Proteins in the early anion-exchange fraction of human thoracic aortic aneurysm extracts (rows 1–294 of 1179)

Guanidine extracts of surgically removed aneurysmal human thoracic aorta were dialysed and loaded onto diethylaminoethyl (DEAE) Sepharose, an anion exchanger that binds negatively charged molecules such as glycosaminoglycan-bearing proteoglycans. Bound material eluting at moderate salt (roughly 250–600 mM NaCl) formed an early peak, which was deglycosylated, digested with trypsin and analysed by label-free mass spectrometry.

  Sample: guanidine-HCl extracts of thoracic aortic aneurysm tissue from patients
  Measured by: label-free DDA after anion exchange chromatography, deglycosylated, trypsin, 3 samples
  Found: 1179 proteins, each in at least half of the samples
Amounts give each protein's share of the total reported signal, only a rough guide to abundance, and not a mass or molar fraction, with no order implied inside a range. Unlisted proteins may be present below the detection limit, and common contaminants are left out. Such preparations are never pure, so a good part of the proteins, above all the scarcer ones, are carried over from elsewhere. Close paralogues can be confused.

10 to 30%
gene	protein	known location
VIM	Vimentin	cytoplasm and cytoskeleton

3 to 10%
gene	name	known location
ACTA2	Actin, aortic smooth muscle	cytoplasm and cytoskeleton
ACTN4	Alpha-actinin-4	nucleus and cytoplasm
ALB	Albumin	secreted
FLNA	Filamin-A	cytoplasm and cell cortex
FN1	Fibronectin	secreted and extracellular space
TPM1	Tropomyosin alpha-1 chain	cytoplasm and cytoskeleton

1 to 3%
gene name	protein name	known location
ACTB	Actin, cytoplasmic 1	cytoplasm and cytoskeleton
ACTN1	Alpha-actinin-1	cytoplasm and cytoskeleton
CLU	Clusterin	secreted and cytoplasm
FBLN5	Fibulin-5	secreted and extracellular space
HBA1	Hemoglobin subunit alpha	
HBB	Hemoglobin subunit beta	
LTBP4	Latent-transforming growth factor beta-binding protein 4	secreted and extracellular space
LUM	Lumican	secreted and extracellular space
MFAP4	Microfibril-associated glycoprotein 4	secreted and extracellular space
MYL6	Myosin light polypeptide 6	
MYL9	Myosin regulatory light polypeptide 9	cytoplasm and cytoskeleton
TPM3	Tropomyosin alpha-3 chain	cytoplasm and cytoskeleton
VCAN	Versican core protein	secreted and extracellular space

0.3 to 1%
gene name	protein name	known location
APCS	Serum amyloid P-component	secreted
C3	Complement C3	secreted and cell surface
CALD1	Caldesmon	cytoplasm and cytoskeleton
CALR	Calreticulin	endoplasmic reticulum and cytoplasm
CAVIN1	Caveolae-associated protein 1	membrane and caveola
COL14A1	Collagen alpha-1(XIV) chain	secreted and extracellular space
EFEMP1	EGF-containing fibulin-like extracellular matrix protein 1	secreted and extracellular space
F2	Prothrombin	secreted and extracellular space
FBLN1	Fibulin-1	secreted and extracellular space
HSPB1	Heat shock protein beta-1	cytoplasm and nucleus
HSPG2	Basement membrane-specific heparan sulfate proteoglycan core protein	secreted and extracellular space
IGHG1	Immunoglobulin heavy constant gamma 1	secreted and cell membrane
LTBP2	Latent-transforming growth factor beta-binding protein 2	secreted and extracellular space
OGN	Mimecan	secreted and extracellular space
P4HB	Protein disulfide-isomerase	endoplasmic reticulum and melanosome
PLS3	Plastin-3	cytoplasm
PRELP	Prolargin	secreted and extracellular space
TLN1	Talin-1	cell projection and ruffle membrane
TPM4	Tropomyosin alpha-4 chain	cytoplasm and cytoskeleton
TUBA1B	Tubulin alpha-1B chain	cytoplasm and cytoskeleton
VTN	Vitronectin	secreted and extracellular space
YWHAZ	14-3-3 protein zeta/delta	cytoplasm and melanosome

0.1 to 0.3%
symbol	description	known location
A2M	Alpha-2-macroglobulin	secreted
ACAN	Aggrecan core protein	secreted and extracellular space
ACTC1/ACTA1	Actin, alpha cardiac muscle 1	cytoplasm and cytoskeleton
ADH1B/ADH1A	All-trans-retinol dehydrogenase [NAD(+)] ADH1B	cytoplasm
AEBP1	Adipocyte enhancer-binding protein 1	secreted and cytoplasm
ANXA2/ANXA2P2	Annexin A2	secreted and extracellular space
ANXA5	Annexin A5	
ANXA6	Annexin A6	cytoplasm and melanosome
BGN	Biglycan	secreted and extracellular space
C4A	Complement C4-A	secreted and synapse
CA1	Carbonic anhydrase 1	cytoplasm
CALU	Calumenin	endoplasmic reticulum and Golgi
CDH13	Cadherin-13	cell membrane and cytoplasm
CNN3	Calponin-3	
COL6A3	Collagen alpha-3(VI) chain	secreted and extracellular space
CSRP1	Cysteine and glycine-rich protein 1	nucleus
EHD2	EH domain-containing protein 2	cell membrane and membrane
F9	Coagulation factor IX	secreted
FHL1	Four and a half LIM domains protein 1	cytoplasm and nucleus
FLNC	Filamin-C	cytoplasm and membrane
FMOD	Fibromodulin	secreted and extracellular space
GAPDH	Glyceraldehyde-3-phosphate dehydrogenase	cytoplasm and cytosol
GSN	Gelsolin	cytoplasm and cytoskeleton
HAPLN1	Hyaluronan and proteoglycan link protein 1	secreted and extracellular space
HMGB1	High mobility group protein B1	nucleus and chromosome
HSP90AA1	Heat shock protein HSP 90-alpha	nucleus and cytoplasm
HSP90B1	Endoplasmin	endoplasmic reticulum and sarcoplasmic reticulum lumen
HSPA5	Endoplasmic reticulum chaperone BiP	endoplasmic reticulum and melanosome
IGHA1	Immunoglobulin heavy constant alpha 1	secreted and cell membrane
IGKC	Immunoglobulin kappa constant	secreted and cell membrane
IQGAP1	Ras GTPase-activating-like protein IQGAP1	cell membrane and nucleus
LASP1	LIM and SH3 domain protein 1	cytoplasm and cell cortex
LGALS3BP	Galectin-3-binding protein	secreted and extracellular space
LMNA	Prelamin-A/C	nucleus and nucleoplasm
LTBP1	Latent-transforming growth factor beta-binding protein 1	secreted and extracellular space
MFGE8	Lactadherin	membrane and secreted
MYH11	Myosin-11	melanosome
MYL12A	Myosin regulatory light chain 12A	
MYLK	Myosin light chain kinase, smooth muscle	cytoplasm and cell projection
NEXN	Nexilin	cytoplasm and cytoskeleton
PDIA4	Protein disulfide-isomerase A4	endoplasmic reticulum and melanosome
PDIA6	Protein disulfide-isomerase A6	endoplasmic reticulum and cell membrane
PKM	Pyruvate kinase PKM	cytoplasm and nucleus
RNH1	Ribonuclease inhibitor	cytoplasm and nucleus
SERPINA1	Alpha-1-antitrypsin	secreted and endoplasmic reticulum
SERPING1	Plasma protease C1 inhibitor	secreted
SOD3	Extracellular superoxide dismutase [Cu-Zn]	secreted and extracellular space
SPARC	SPARC	secreted and extracellular space
SPTAN1	Spectrin alpha chain, non-erythrocytic 1	cytoplasm and cytoskeleton
TAGLN	Transgelin	cytoplasm
TGM2	Protein-glutamine gamma-glutamyltransferase 2	cytoplasm and cytosol
TINAGL1	Tubulointerstitial nephritis antigen-like	secreted
TTR	Transthyretin	secreted and cytoplasm
TUBB4B	Tubulin beta-4B chain	cytoplasm and cytoskeleton
VCL	Vinculin	cell membrane and cell junction
VCP	Transitional endoplasmic reticulum ATPase	cytoplasm and cytosol

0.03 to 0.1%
gene	description	known location
ADH5	Alcohol dehydrogenase class-3	cytoplasm
ALDOA	Fructose-bisphosphate aldolase A	cytoplasm and myofibril
AMBP	Protein AMBP	secreted and endoplasmic reticulum
ANP32B	Acidic leucine-rich nuclear phosphoprotein 32 family member B	nucleus and cytoplasm
ANXA1	Annexin A1	nucleus and cytoplasm
AOC3	Amine oxidase [copper-containing] 3	cell membrane
APOE	Apolipoprotein E	secreted and extracellular space
APP	Amyloid-beta precursor protein	cell membrane and membrane
ATP5F1B	ATP synthase F(1) complex subunit beta, mitochondrial	mitochondrion
C1S	Complement C1s subcomponent	secreted and cell surface
CALM3/CALM2/CALM1	Calmodulin-3	cytoplasm and cytoskeleton
CANX	Calnexin	endoplasmic reticulum and mitochondrion
CAPN2	Calpain-2 catalytic subunit	cytoplasm and cell membrane
CAVIN3	Caveolae-associated protein 3	cytoplasm and membrane
CFL1	Cofilin-1	nucleus and cytoplasm
CNN1	Calponin-1	
COL12A1	Collagen alpha-1(XII) chain	secreted and extracellular space
COL18A1	Collagen alpha-1(XVIII) chain	secreted and extracellular space
COL6A1	Collagen alpha-1(VI) chain	secreted and extracellular space
CP	Ceruloplasmin	secreted
CPXM2	Inactive carboxypeptidase-like protein X2	secreted
CRIP2	Cysteine-rich protein 2	
CRYAB	Alpha-crystallin B chain	cytoplasm and nucleus
CSRP2	Cysteine and glycine-rich protein 2	nucleus
DES	Desmin	cytoplasm and myofibril
DKK3	Dickkopf-related protein 3	secreted
DPT	Dermatopontin	secreted and extracellular space
DPYSL2	Dihydropyrimidinase-related protein 2	cytoplasm and cytosol
DPYSL3	Dihydropyrimidinase-related protein 3	cytoplasm and cell projection
DSTN	Destrin	
EEF1A1/EEF1A1P5	Elongation factor 1-alpha 1	cytoplasm and nucleus
EIF5A/EIF5AL1/EIF5A2	Eukaryotic translation initiation factor 5A-1	cytoplasm and nucleus
ENO1	Alpha-enolase	cytoplasm and cell membrane
FBLIM1	Filamin-binding LIM protein 1	cell junction and focal adhesion
FBN1	Fibrillin-1	secreted and extracellular space
GDI1	Rab GDP dissociation inhibitor alpha	cytoplasm and Golgi
GSTP1	Glutathione S-transferase P	cytoplasm and mitochondrion
H2BC13/H2BC9/H2BC15/…	Histone H2B type 1-L	nucleus and chromosome
H4C1	Histone H4	nucleus and chromosome
HDGF	Hepatoma-derived growth factor	nucleus and cytoplasm
HNRNPC/HNRNPCL1/HNRNPCL3/…	Heterogeneous nuclear ribonucleoproteins C1/C2	nucleus
HNRNPK	Heterogeneous nuclear ribonucleoprotein K	cytoplasm and nucleus
HP	Haptoglobin	secreted
HPX	Hemopexin	secreted
HSP90AB1/HSP90AB3P	Heat shock protein HSP 90-beta	cytoplasm and melanosome
HSPA1A/HSPA1B	Heat shock 70 kDa protein 1A	cytoplasm and nucleus
HSPA8	Heat shock cognate 71 kDa protein	cytoplasm and melanosome
HTRA1	Serine protease HTRA1	cell membrane and secreted
IGHG2	Immunoglobulin heavy constant gamma 2	secreted and cell membrane
IGHG4	Immunoglobulin heavy constant gamma 4	secreted and cell membrane
IGLC3/IGLC2/IGLC6	Immunoglobulin lambda constant 3	secreted and cell membrane
ITGA8	Integrin alpha-8	membrane and cell membrane
ITGB1	Integrin beta-1	cell membrane and cell projection
ITGBL1	Integrin beta-like protein 1	secreted
ITIH1	Inter-alpha-trypsin inhibitor heavy chain H1	secreted
ITIH2	Inter-alpha-trypsin inhibitor heavy chain H2	secreted
KNG1	Kininogen-1	secreted and extracellular space
LDHA	L-lactate dehydrogenase A chain	cytoplasm
LDHB	L-lactate dehydrogenase B chain	cytoplasm and mitochondrion
LGALS1	Galectin-1	secreted and extracellular space
LMCD1	LIM and cysteine-rich domains protein 1	cytoplasm and nucleus
LPP	Lipoma-preferred partner	nucleus and cytoplasm
MAP1B	Microtubule-associated protein 1B	cytoplasm and cytoskeleton
MSN	Moesin	cell membrane and cytoplasm
MYH10	Myosin-10	cell projection and lamellipodium
MYH9	Myosin-9	cytoplasm and cytoskeleton
NCL	Nucleolin	nucleus and nucleolus
PALLD	Palladin	cytoplasm and cytoskeleton
PARVA	Alpha-parvin	cell junction and focal adhesion
PDLIM7	PDZ and LIM domain protein 7	cytoplasm and cytoskeleton
PGK1	Phosphoglycerate kinase 1	cytoplasm and cytosol
PGM5	Phosphoglucomutase-like protein 5	cell junction and adherens junction
PPIA	Peptidyl-prolyl cis-trans isomerase A	cytoplasm and secreted
PPP2R1A	Serine/threonine-protein phosphatase 2A 65 kDa regulatory subunit A alpha isoform	cytoplasm and nucleus
PRDX1	Peroxiredoxin-1	cytoplasm and melanosome
PRDX2	Peroxiredoxin-2	cytoplasm
PRKCSH	Glucosidase 2 subunit beta	endoplasmic reticulum
RCN1	Reticulocalbin-1	endoplasmic reticulum
SERPINA3	Alpha-1-antichymotrypsin	secreted
SERPINC1	Antithrombin-III	secreted and extracellular space
SET/SETSIP	Protein SET	cytoplasm and cytosol
SORBS1	Sorbin and SH3 domain-containing protein 1	cell junction and adherens junction
SPARCL1	SPARC-like protein 1	secreted and extracellular space
SPTA1	Spectrin alpha chain, erythrocytic 1	cytoplasm and cytoskeleton
SPTB	Spectrin beta chain, erythrocytic	cytoplasm and cytoskeleton
SPTBN1	Spectrin beta chain, non-erythrocytic 1	cytoplasm and cytoskeleton
ST13/ST13P5/ST13P4	Hsc70-interacting protein	cytoplasm
SUSD5	Sushi domain-containing protein 5	membrane
TAGLN2	Transgelin-2	
TF	Serotransferrin	secreted
TNS1	Tensin-1	cell surface and cell junction
TNXB	Tenascin-X	secreted and extracellular space
TPM2	Tropomyosin beta chain	cytoplasm and cytoskeleton
TUBB	Tubulin beta chain	cytoplasm and cytoskeleton
TXNDC5	Thioredoxin domain-containing protein 5	endoplasmic reticulum
UBC/UBB/RPS27A/…	Polyubiquitin-C	cytoplasm and nucleus
WDR1	WD repeat-containing protein 1	cytoplasm and cytoskeleton
YWHAB	14-3-3 protein beta/alpha	cytoplasm and melanosome
YWHAE	14-3-3 protein epsilon	nucleus and cytoplasm
YWHAQ	14-3-3 protein theta	cytoplasm

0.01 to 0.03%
gene	name	known location
ACTG2	Actin, gamma-enteric smooth muscle	cytoplasm and cytoskeleton
AHNAK	Neuroblast differentiation-associated protein AHNAK	nucleus
ANXA4	Annexin A4	zymogen granule membrane
AP2B1	AP-2 complex subunit beta	cell membrane and membrane
APOA1	Apolipoprotein A-I	secreted
ARHGAP1	Rho GTPase-activating protein 1	cytoplasm
ATP5F1A	ATP synthase F(1) complex subunit alpha, mitochondrial	mitochondrion and cell membrane
C1QBP	Complement component 1 Q subcomponent-binding protein, mitochondrial	mitochondrion and nucleus
C4BPA	C4b-binding protein alpha chain	secreted
C9	Complement component C9	secreted and target cell membrane
CA2	Carbonic anhydrase 2	cytoplasm and cell membrane
CAP1	Adenylyl cyclase-associated protein 1	cell membrane
CBR1	Carbonyl reductase [NADPH] 1	cytoplasm
CD44	CD44 antigen	cell membrane and cell projection
CDC37	Hsp90 co-chaperone Cdc37	cytoplasm
CKB	Creatine kinase B-type	cytoplasm and cytosol
CLIC1	Chloride intracellular channel protein 1	nucleus and cytoplasm
CLIC4	Chloride intracellular channel protein 4	cytoplasm and cytoskeleton
CLTC	Clathrin heavy chain 1	cytoplasmic vesicle membrane and membrane
COL6A2	Collagen alpha-2(VI) chain	secreted and extracellular space
COL8A1	Collagen alpha-1(VIII) chain	secreted and extracellular space
CTSD	Cathepsin D	lysosome and melanosome
CTTN	Src substrate cortactin	cytoplasm and cytoskeleton
DBN1	Drebrin	cytoplasm and cell projection
DCTN1	Dynactin subunit 1	cytoplasm and cytoskeleton
DCTN2	Dynactin subunit 2	cytoplasm and cytoskeleton
DDX39B/DDX39A	Spliceosome RNA helicase DDX39B	nucleus and cytoplasm
DEFA1/DEFA3	Neutrophil defensin 1	secreted
EEF1B2	Elongation factor 1-beta	
EEF1D	Elongation factor 1-delta	nucleus
EFEMP2	EGF-containing fibulin-like extracellular matrix protein 2	secreted and extracellular space
EMILIN1	EMILIN-1	secreted and extracellular space
ENO2	Gamma-enolase	cytoplasm and cell membrane
ERP44	Endoplasmic reticulum resident protein 44	endoplasmic reticulum
ESD	S-formylglutathione hydrolase	cytoplasm and cytoplasmic vesicle
EVI5L	EVI5-like protein	
FBLN2	Fibulin-2	secreted and extracellular space
FERMT2	Fermitin family homolog 2	cytoplasm and cell cortex
FGB	Fibrinogen beta chain	secreted
FGG	Fibrinogen gamma chain	secreted
FTL	Ferritin light chain	cytoplasmic vesicle and autophagosome
GDI2	Rab GDP dissociation inhibitor beta	cytoplasm and membrane
GPX3	Glutathione peroxidase 3	secreted
H2AC18/H2AC11/H2AC14/…	Histone H2A type 2-A	nucleus and chromosome
HAPLN3	Hyaluronan and proteoglycan link protein 3	secreted and extracellular space
HBD	Hemoglobin subunit delta	
HRG	Histidine-rich glycoprotein	secreted
HSPA4	Heat shock 70 kDa protein 4	cytoplasm
IGFBP7	Insulin-like growth factor-binding protein 7	secreted
IGHG3	Immunoglobulin heavy constant gamma 3	secreted and cell membrane
IGKV3-20	Immunoglobulin kappa variable 3-20	secreted and cell membrane
ILK	Scaffold protein ILK	cell junction and focal adhesion
ITGA7	Integrin alpha-7	membrane
ITGAV	Integrin alpha-V	cell membrane and cell junction
KPNB1	Importin subunit beta-1	cytoplasm and nucleus
LMNB2	Lamin-B2	nucleus
LMOD1	Leiomodin-1	cytoplasm and myofibril
LRP1	Prolow-density lipoprotein receptor-related protein 1	cell membrane and membrane
MAPRE1	Microtubule-associated protein RP/EB family member 1	cytoplasm and cytoskeleton
MCAM	Cell surface glycoprotein MUC18	membrane
MYL3/MYL1	Myosin light chain 3	
NACA	Nascent polypeptide-associated complex subunit alpha, muscle-specific form	cytoplasm and nucleus
NAP1L1	Nucleosome assembly protein 1-like 1	nucleus and melanosome
NAP1L4	Nucleosome assembly protein 1-like 4	nucleus and cytoplasm
NID1	Nidogen-1	secreted and extracellular space
NPM1	Nucleophosmin	nucleus and nucleolus
OMD	Osteomodulin	secreted and extracellular space
PACSIN2	Protein kinase C and casein kinase substrate in neurons protein 2	cytoplasm and cytoskeleton
PDIA3	Protein disulfide-isomerase A3	endoplasmic reticulum and melanosome
PFN1	Profilin-1	cytoplasm and cytoskeleton
PGAM1/PGAM4	Phosphoglycerate mutase 1	
POSTN	Periostin	Golgi and secreted
PPP1R12A	Protein phosphatase 1 regulatory subunit 12A	cytoplasm and cytoskeleton
PRDX4	Peroxiredoxin-4	cytoplasm and endoplasmic reticulum
PRDX6	Peroxiredoxin-6	cytoplasm and lysosome
PRKAR2A	cAMP-dependent protein kinase type II-alpha regulatory subunit	cytoplasm and cell membrane
PROS1	Vitamin K-dependent protein S	secreted
PTGES3	Prostaglandin E synthase 3	cytoplasm
PYGB	Glycogen phosphorylase, brain form	
RAP1A	Ras-related protein Rap-1A	cell membrane and cytoplasm
S100A4	Protein S100-A4	secreted and nucleus
SYNM	Synemin	cytoplasm and cytoskeleton
SYNPO2	Synaptopodin-2	nucleus and cytoplasm
TGFB1I1	Transforming growth factor beta-1-induced transcript 1 protein	cell junction and focal adhesion
TGFBI	Transforming growth factor-beta-induced protein ig-h3	secreted and extracellular space
TKT	Transketolase	
TNC	Tenascin	secreted and extracellular space
TPI1	Triosephosphate isomerase	cytoplasm
TUBA1A/TUBA3D/TUBA3C/…	Tubulin alpha-1A chain	cytoplasm and cytoskeleton
TUBB8	Tubulin beta-8 chain	cytoplasm and cytoskeleton
TXNL1	Thioredoxin-like protein 1	cytoplasm and nucleus
UBA1	Ubiquitin-like modifier-activating enzyme 1	cytoplasm and mitochondrion
USP5	Ubiquitin carboxyl-terminal hydrolase 5	cytoplasm and stress granule
YWHAG	14-3-3 protein gamma	cytoplasm and cytosol
YWHAH	14-3-3 protein eta	
ZYX	Zyxin	cytoplasm and cytoskeleton

Cytoskeletal proteins such as vimentin, filamin-A and smooth muscle actin lead the list, together with fibronectin and microfibril-associated glycoprotein 4. This is a chromatographic fraction, not a tissue, so its composition reflects charge-based binding as well as abundance; plasma proteins like albumin and hemoglobin are still carried over.